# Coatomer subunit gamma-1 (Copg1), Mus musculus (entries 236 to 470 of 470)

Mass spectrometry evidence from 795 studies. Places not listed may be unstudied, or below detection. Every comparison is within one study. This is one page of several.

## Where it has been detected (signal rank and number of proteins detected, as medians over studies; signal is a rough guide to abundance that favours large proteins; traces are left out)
- activated T cells	#810 of 2300 (1 study)
- primary hepatocytes	#1200 of 4900 (2 studies, 960 to 1400)
- colon crypt stem cells	#690 of 1600 (1 study)
- Y1 cells	#1000 of 3400 (1 study)
- aorta	#1100 of 4000 (4 studies, 530 to 1200)
- induced regulatory T cells	#1100 of 3800 (1 study)
- microglia	#1300 of 5600 (10 studies, middle half 1000 to 2000)
- mammary tumor cells	#930 of 2700 (1 study)
- bone marrow-derived dendritic cells	#960 of 2900 (2 studies, 820 to 1100)
- cochlea	#650 of 1300 (1 study)
- tendon	#980 of 3000 (2 studies, 890 to 1100)
- small mesenteric artery	#600 of 1100 (1 study)
- Hoxb8-FL cells	#940 of 2600 (1 study)
- sciatic nerve	#1200 of 4500 (5 studies, 180 to 2500)
- pancreatic cancer organoids	#1300 of 5100 (1 study)
- pre-B cells	#1000 of 3000 (2 studies, 830 to 1200)
- liver-recruited macrophages	#1300 of 4600 (1 study)
- testis	#1400 of 5500 (8 studies, middle half 980 to 1600)
- bone marrow-derived macrophages (Mus musculus with Mycobacterium avium)	#870 of 2100 (1 study)
- Hoxb8 progenitor cells	#1300 of 4800 (1 study)
- muscle	#1100 of 3500 (2 studies, 490 to 1800)
- bone marrow-derived dendritic cells (Mus musculus with Murine coronavirus)	#970 of 2600 (1 study)
- adipose tissue	#1600 of 6500 (1 study)
- dentate gyrus	#1300 of 4700 (1 study)
- bone marrow neutrophils	#1200 of 3700 (4 studies, 620 to 1700)
- monocytic MDSCs	#850 of 1900 (1 study)
- peripheral nerve	#1100 of 2900 (1 study)
- embryonic cerebral cortex	#1600 of 6200 (2 studies, 690 to 2400)
- immortalized bone marrow-derived macrophages	#1300 of 4400 (5 studies, 480 to 1700)
- middle cerebral artery	#650 of 1100 (1 study)
- small intestine epithelium	#1300 of 4200 (2 studies, 1300 to 1400)
- lung neutrophils	#1300 of 4000 (2 studies, 830 to 1700)
- splenic CD4+ T cells	#830 of 1700 (1 study)
- C2C12 myoblasts	#860 of 1700 (1 study)
- prefrontal cortex	#1600 of 5600 (4 studies, 920 to 2600)
- aortic root	#1000 of 2400 (1 study)
- splenic red pulp macrophages	#1700 of 6400 (1 study)
- reticulocytes	#1100 of 2700 (1 study)
- muscle-tendon junction	#1300 of 3400 (1 study)
- Hoxb8-derived neutrophils	#1400 of 3900 (1 study)
- blood basophils	#1300 of 3700 (1 study)
- hematopoietic progenitor cells	#1800 of 6600 (1 study)
- synovial fluid	#970 of 2000 (1 study)
- cerebrospinal fluid	#1200 of 2800 (1 study)
- dentate gyrus granule cell layer	#1400 of 3700 (1 study)
- superior mesenteric artery	#1100 of 2400 (1 study)
- kidney cortex	#930 of 1700 (2 studies, 880 to 980)
- quadriceps muscle	#1400 of 4000 (3 studies, 610 to 1500)
- brain	#1700 of 5400 (37 studies, middle half 1300 to 2200)
- hippocampal CA pyramidal cell layer	#1400 of 3800 (1 study)
- abscess interface (Mus musculus with Staphylococcus aureus)	#1100 of 2200 (1 study)
- retina	#1400 of 3800 (12 studies, middle half 930 to 1700)
- cerebral cortex	#1600 of 4800 (14 studies, middle half 1200 to 1900)
- RIL-175 cells	#1000 of 1900 (1 study)
- cardiomyocytes	#1800 of 5800 (2 studies, 1400 to 2200)
- hypothalamus	#1900 of 6000 (7 studies, 1300 to 3300)
- skeletal muscle	#1500 of 3700 (10 studies, middle half 1300 to 2100)
- ventral tegmental area	#1400 of 3200 (1 study)
- heart left ventricle	#1600 of 4200 (5 studies, 1200 to 2000)
- round spermatids	#1900 of 6100 (2 studies, 1800 to 2100)
- cortex	#1800 of 5400 (2 studies, 1600 to 2100)
- soleus muscle	#1700 of 4500 (6 studies, 1200 to 2300)
- suprachiasmatic nucleus	#980 of 1500 (1 study)
- corpus callosum	#1800 of 5100 (2 studies, 1800 to 1900)
- Th17 cells	#1700 of 4600 (2 studies, 720 to 2800)
- Hepa 1-6 cells	#2000 of 6100 (2 studies, 1600 to 2500)
- cerebellum	#2000 of 5700 (8 studies, middle half 1400 to 2100)
- type II pneumocytes	#1000 of 1600 (1 study)
- right ventricle	#1900 of 4900 (3 studies, 1400 to 2500)
- sperm	#1700 of 4200 (3 studies, 810 to 2100)
- heart	#1800 of 4300 (24 studies, middle half 1300 to 2300)
- hippocampus	#1800 of 4500 (34 studies, middle half 1400 to 2200)
- tibialis anterior muscle	#1400 of 2500 (2 studies, 1100 to 1700)
- kidney (Mus musculus with Mouse kidney parvovirus)	#1300 of 2100 (1 study)
- flexor digitorum brevis muscle	#1100 of 1700 (1 study)
- blood myeloid cells	#2200 of 6000 (1 study)
- left ventricle	#2000 of 4900 (4 studies, 1500 to 2600)
- lens fiber cells	#1400 of 2300 (1 study)
- brainstem	#2100 of 5000 (2 studies, 1200 to 3000)
- cerebral microvessels	#1400 of 2300 (1 study)
- gastrocnemius muscle	#1800 of 3400 (5 studies, 1300 to 2400)
- striatum	#2300 of 5700 (7 studies, 1100 to 3100)
- rectus femoris muscle	#1600 of 2700 (1 study)
- forearm bone	#2500 of 6400 (1 study)
- calvaria	#2200 of 4600 (1 study)
- spinal cord	#1900 of 3400 (4 studies, 1200 to 2300)
- cortical GFP-negative cells	#2100 of 3900 (2 studies)
- olfactory bulb	#2200 of 3600 (3 studies, 1700 to 3100)
- saliva	#1900 of 2700 (1 study)
- femur	#2900 of 6200 (1 study)
- frontal cortex	#2700 of 5400 (2 studies, 2300 to 3100)
- pelvis	#2900 of 6100 (1 study)
- nucleus accumbens	#3100 of 5400 (1 study)

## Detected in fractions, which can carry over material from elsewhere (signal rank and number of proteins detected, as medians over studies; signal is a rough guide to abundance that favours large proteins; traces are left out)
- COPI vesicles	#36 of 560 (1 study)
- T-cell blasts, exosomes	#100 of 3500 (1 study)
- embryonic fibroblasts, membranes	#150 of 3700 (1 study)
- primary myoblasts, cytoplasm	#180 of 3800 (1 study)
- retina outer nuclear layer, outer nuclear layer	#190 of 3200 (1 study)
- J774 macrophages, light membranes	#210 of 3100 (1 study)
- liver, post-nuclear supernatant	#260 of 3800 (1 study)
- embryonic fibroblasts, cytoplasm	#220 of 2000 (1 study)
- astrocytes, culture medium	#330 of 3400 (1 study)
- intestinal organoids, mitochondria	#300 of 2700 (1 study)
- TKE2 cells, extracellular vesicles	#200 of 1200 (1 study)
- pancreas, soluble fraction	#380 of 4000 (1 study)
- T-cell blasts, T-cell immunological synaptosomes	#360 of 3300 (1 study)
- pancreatic cancer cells, culture medium	#340 of 2800 (1 study)
- SCLC cells, extracellular vesicles	#310 of 2300 (1 study)
- neocortex, 80S ribosomes	#310 of 2200 (1 study)
- MH-S cells, extracellular vesicles	#430 of 4300 (1 study)
- retina photoreceptor segments, photoreceptor segments	#390 of 3000 (1 study)
- MIN6 cells, culture medium	#250 of 1100 (1 study)
- MC38 cells, culture medium	#330 of 1800 (1 study)
- bone marrow, cytoplasm	#670 of 7300 (1 study)
- iKras PDAC cells, OOPS organic phase	#430 of 2800 (1 study)
- liver, cytoplasm	#660 of 6600 (1 study)
- macrophages, ribosomes	#310 of 1400 (1 study)
- liver, extracellular vesicles	#310 of 1400 (1 study)
- C2C12 cells, cytoplasm	#710 of 6900 (1 study)
- brain, pericentric heterochromatin	#460 of 2800 (1 study)
- embryonic stem cells, cytosol	#520 of 3300 (1 study)
- tail tendon, high salt/SDS extract	#310 of 1100 (1 study)
- MIN6 cells, extracellular vesicles	#300 of 1100 (1 study)
- cerebral cortex, cytosol	#850 of 8200 (1 study)
- hippocampus, cytosol	#860 of 7800 (1 study)
- lung, extracellular vesicles	#590 of 3600 (1 study)
- embryonic stem cells, nuclear extract	#530 of 2700 (1 study)
- brain, nucleus	#570 of 3100 (1 study)
- gonadal white adipocytes, culture medium	#870 of 6900 (1 study)
- small intestinal epithelial cells, cytosol	#740 of 4900 (1 study)
- tail tendon, soluble fraction	#560 of 2600 (1 study)
- MC3T3-E1 cells, matrix vesicles	#450 of 1600 (1 study)
- liver, extracellular matrix	#600 of 2800 (1 study)
- heart left ventricle, soluble fraction	#740 of 3800 (1 study)
- bone marrow, membranes	#1100 of 8500 (1 study)
- brain endothelial cells, extracellular vesicles	#860 of 4900 (1 study)
- hepatic stellate cells, cytosol	#710 of 3100 (1 study)
- cortical cultures, culture medium (Mus musculus with Human alphaherpesvirus 1)	#650 of 2600 (1 study)
- bone marrow neutrophils, neutrophil extracellular traps (Mus musculus with SFTS virus)	#840 of 4200 (1 study)
- brown adipose tissue, mitochondria	#850 of 4300 (1 study)
- liver, nuclear extract	#1100 of 6500 (1 study)
- bone marrow-derived dendritic cells, phagosomes	#630 of 2300 (1 study)
- bone marrow neutrophils, neutrophil extracellular traps	#930 of 4600 (1 study)
- cortical neuron soma, soma	#1200 of 5800 (1 study)
- liver, membranes	#900 of 3500 (1 study)
- heart, membranes	#1100 of 4900 (1 study)
- retina, membranes	#1000 of 4200 (1 study)
- lung, nuclear extract	#1400 of 7400 (1 study)
- embryonic stem cells, nucleus	#1200 of 5400 (2 studies, 750 to 1600)
- early differentiated embryonic stem cells, chromatin	#1100 of 4200 (1 study)
- brain microvessels, microvascular fragments	#1600 of 9100 (1 study)
- epiblast stem cells, chromatin	#1000 of 4000 (1 study)
- brown adipocytes, mitochondria	#950 of 3200 (1 study)
- mesothelial cells, cytosol	#1100 of 4200 (1 study)
- E0771 LM2 cells, plasma membrane	#1000 of 3300 (1 study)
- stem cells, chromatin	#1100 of 4300 (1 study)
- pluripotent stem cells, chromatin	#1400 of 5600 (1 study)
- small intestinal epithelial cells, membranes	#1500 of 6400 (1 study)
- cerebral cortex, synaptosomes	#1800 of 8100 (1 study)
- kidney, nuclear extract	#1900 of 7200 (1 study)
- hippocampus, synaptosomes	#2000 of 8100 (1 study)
- cerebral cortex, synaptoneurosomes	#2500 of 8600 (1 study)

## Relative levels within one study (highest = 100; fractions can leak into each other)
- left atrium 100, right atrium 91, right ventricle 49, left ventricle 46
- liver 100, kidney 53, brain 33
- thymus 100, spleen 68, kidney 13, lung 3
- cultured microglia 100, BV-2 cells 74, microglia 28
- liver 100, kidney 77, brain 40
- stomach 100, large intestine 94, lung 87, liver 70, down to skeletal muscle 22
- fractions of neural stem cells: cytosol 100, whole 68, nucleus 19
- fractions of 4T1 cells: large extracellular vesicles 100, 2800 g pellet 72, small extracellular vesicles 66, blebbisomes 65, down to motile vesicles 12

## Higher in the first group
- trametinib plus nintedanib (3 days) vs untreated [secreted proteins in concentrated culture supernatant of mouse 9091 pancreatic cancer cells]: 1.6× (n=3)
- obese vs lean mice, ultracentrifugation-isolated AdEVs [adipocyte-derived extracellular vesicles from epididymal white adipose tissue of male C57BL/6J mice, isolated by ultracentrifugation]: 1.8× (n=4)
- angiotensin II infusion vs saline [aorta segments of adult male Ldlr-/- mice]: 2× (n=48)
- high-fat diet vs regular chow diet, 3 months [aorta of Ldlr-deficient mice]: 2× (n=4)
- high-fat diet vs regular chow diet, 6 months [aorta of Ldlr-deficient mice]: 2× (n=4)
- leukemia with heterozygous mutant IL7R vs control pro/pre-B cells [sorted CD45-intermediate B220-intermediate IgM-negative pro- and pre-B cell precursors from bone marrow of mice]: 1.6× (n=3)
- hypoxia (10% O2) 48 h vs normoxia [mouse HL-1 cardiomyocyte cells]: 4× (n=3)
- differentiated enterocyte-like state (Wnt inhibition with IWP-2) vs crypt-like state (Wnt stimulation with CHIR99021) [mini-gut organoids grown from mouse Lgr5+ intestinal stem cells in Matrigel]: 1.6× (n=3)
- differentiated (Wnt inhibition, IWP-2) vs crypt-like (Wnt stimulation, CHIR99021) [mini-gut organoids grown in Matrigel from mouse Lgr5+ intestinal stem cells]: 1.7× (n=3)
- ethanol vs untreated, in wild-type cells [mouse kidney medullary (KM) cells]: 1.6× (n=3)
- DEN-induced tumor vs nontumor tissue of DEN-treated mice [mitochondria isolated from liver of adult C3H/HeJ mice]: 2.6× (n=9)
- NRF1 knockout vs control [liver of adult C57BL/6 mice]: 1.9× (n=12)
- 450 mOsm/l medium vs 350 mOsm/l control, both at 37 °C [quiescent primary lung fibroblasts from mice, grown to confluence in culture]: 1.3× (n=2)
- IgE, IL-4 and IL-33 vs untreated [cultured primary mouse mast cells]: 1.5× (n=4)
- postnatal day 5 vs day 2 [oocytes isolated from mouse ovaries]: 1.8× (n=6)
- 24 h 2D culture of primary hepatocytes vs whole liver [primary hepatocytes isolated from liver of adult male C57BL/6NTac mice and 2D-cultured vs liver of adult male C57BL/6NTac mice]: 2.4× (n=8)
- Pkp2 conditional knockout vs control [right ventricle of mice]: 1.7× (n=5)
- round spermatids vs late diplotene spermatocytes [sorted male germ cells from mouse testis]: 1.5× (n=3)
- human aromatase overexpression (AROM+) vs wild type [testis of 11-month-old male mice]: 1.8× (n=3)

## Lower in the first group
- blastocyst vs full-grown oocyte [blastocysts from C57BL/6J female x PWK/PhJ male mice, cultured in vitro from 8-cell embryos vs full-grown oocytes of C57BL/6J female mice]: 1.9× (n=2)
- 4 weeks vs 1 week of age [brain of C57BL/6J mice]: 1.9× (n=9)
- CYLD-deficient vs wild-type, day 4 of reprogramming [mouse embryonic fibroblasts and early iPSC colonies during reprogramming with Yamanaka factors]: 1.7× (n=3)
- Dmxl1 and Dmxl2 double knockout vs control sgRNA [conditioned Opti-MEM medium (secretome) of doxycycline-induced Cas9 mouse embryonic fibroblasts]: 1.6× (n=5)
- RAPIDASH eluate vs sucrose cushion pellet [ribosome-associated proteins enriched by RAPIDASH from mouse E14 embryonic stem cells vs ribosome-containing sucrose cushion pellet from mouse E14 embryonic stem cells]: 1.5× (n=3)
- valinomycin with oleic acid vs valinomycin alone [mouse NIH-3T3 fibroblasts]: 1.9× (n=3)
- 14-week-old vs 4-week-old females [sciatic nerve of C57BL/6J mice]: 1.8× (n=3)

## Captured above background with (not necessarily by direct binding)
- CD5-OST pull-down vs wild-type control pull-down, not stimulated [Strep-Tactin pull-downs from short-term expanded primary CD4+ T cells of mice]: 6.3× (n=3)
- CD5-OST pull-down vs wild-type control pull-down, anti-CD3 and anti-CD4 stimulation for 30 s [Strep-Tactin pull-downs from short-term expanded primary CD4+ T cells of mice]: 6.9× (n=3)
- CD5-OST pull-down vs wild-type control pull-down, anti-CD3 and anti-CD4 stimulation for 120 s [Strep-Tactin pull-downs from short-term expanded primary CD4+ T cells of mice]: 3.5× (n=3)
- CD5-OST pull-down vs wild-type control pull-down, anti-CD3 and anti-CD4 stimulation for 300 s [Strep-Tactin pull-downs from short-term expanded primary CD4+ T cells of mice]: 2.9× (n=3)
- CD5-OST pull-down vs wild-type control pull-down, pervanadate for 300 s [Strep-Tactin pull-downs from short-term expanded primary CD4+ T cells of mice]: 5.8× (n=3)
- CD3ζ-OST pull-down vs untagged control, both stimulated with N4 for 30 s [Strep-Tactin pull-downs from short-term expanded OT-I CD8+ T cells of mice]: 4.3× (n=3)
- ATG7(2) pull-down vs empty vector pull-down [anti-FLAG pull-downs from Atg7 knockout mouse embryonic fibroblasts]: 2.2× (n=3)
- FLAG-Eif4a2 PTC pull-down vs empty FLAG vector [anti-FLAG pull-downs from Eif4a2-knockout mouse embryonic stem cells]: 3× (n=3)
- HRP-coated E. coli phagosome labeling vs unlabeled E. coli control [phagosome lumen proximity-labeling pull-downs from immortalized mouse bone marrow-derived macrophages]: 2.1× (n=3)
- BMAL1 pull-down vs IgG, nucleolar fraction at ZT8 [pull-downs from nucleolar fractions of livers of wild-type mice vs pull-downs from pooled nucleoplasmic and nucleolar fractions of livers of wild-type mice]: 2.8× (n=4)
- gamma1-COP-ultraID pull-down vs Ago2-ultraID pull-down, mock-treated [streptavidin pull-downs from mouse P19 cells expressing gamma1-COP-ultraID vs streptavidin pull-downs from mouse P19 cells expressing ultraID-Ago2]: quantified only in gamma1-COP mock (n=3)
- Anxa1-Cre APEX2 pull-down vs Cre-negative control, Lrrk2 G2019S vehicle [streptavidin pull-downs of APEX2-biotinylated proteins from the substantia nigra pars compacta of adult mice with Anxa1-Cre-targeted dopamine neurons]: 4.7× (n=3)

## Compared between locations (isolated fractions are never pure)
- MoVes vs small EVs [extracellular vesicles from mouse 4T1 breast cancer cells]: 5.1× lower (n=3)
- MoVes vs large EVs [extracellular vesicles from mouse 4T1 breast cancer cells]: 9.8× lower (n=3)
- isolated brain endothelial cells vs full brain tissue [Mus musculus]: 2.2× higher (n=4)
- secretory progenitors and deep crypt secretory cells vs stem cells [Mus musculus]: 2.3× higher (n=3)
- tuft cells vs secretory progenitors and deep crypt secretory cells [Mus musculus]: 2.8× lower (n=3)
- kidney vs brain [Mus musculus]: 1.6× higher (n=2)
- kidney vs brain [Mus musculus]: 1.9× higher (n=2)
- kidney vs liver, ZT4 [Mus musculus nuclear extract]: 2.1× lower (n=3)
- kidney vs liver, ZT7 [Mus musculus nuclear extract]: 2× lower (n=3)
- left atrium vs left ventricle [heart tissue of mice]: 2.2× higher (n=3)
- lobule layer 8 vs lobule layer 1 [hepatocytes sorted by CD73 and E-cadherin from mouse liver]: 1.6× higher (n=5)
- liver vs brain [Mus musculus]: 3× higher (n=2)
- liver vs brain [Mus musculus]: 2.5× higher (n=2)
- lung vs liver, ZT7 [Mus musculus nuclear extract]: 2.2× lower (n=3)
- nucleus vs whole cell input [mouse neural stem cells]: 3.6× lower (n=4)
- nucleus vs cytosol [mouse neural stem cells]: 5.2× lower (n=4)
- pDC vs cDC1 [Mus musculus]: 1.9× higher (n=4)
- pDC vs cDC2 [Mus musculus]: 1.6× higher (n=4)
- outer nuclear layer vs photoreceptor segments, in control mice [Mus musculus]: 2.1× higher (n=6)
- right atrium vs right ventricle [heart tissue of mice]: 1.8× higher (n=3)
- TIS vs parental cell lysate [Mus musculus T-cell blasts]: 2.1× higher (n=3)
- exosomes vs parental cell lysate [Mus musculus T-cell blasts]: 2.1× lower (n=3)
- TIS vs parental cell lysate [Mus musculus T-cell blasts]: 2.7× lower (n=3)
- exosomes vs parental cell lysate [Mus musculus T-cell blasts]: 8.5× higher (n=3)
- tendon vs muscle-tendon junction [soleus muscle of mice, dissected into parts]: 2.1× higher (n=4)

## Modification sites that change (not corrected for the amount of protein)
- S25 phosphorylation (Q9QZE5): human ULK1 re-expression vs vector control, both starved in HBSS [ULK1/ULK2 double knockout mouse embryonic fibroblasts]: 11× higher (n=5)
- S554 phosphorylation (Q9QZE5): human ULK1 re-expression vs vector control, both starved in HBSS [ULK1/ULK2 double knockout mouse embryonic fibroblasts]: 6.9× higher (n=5)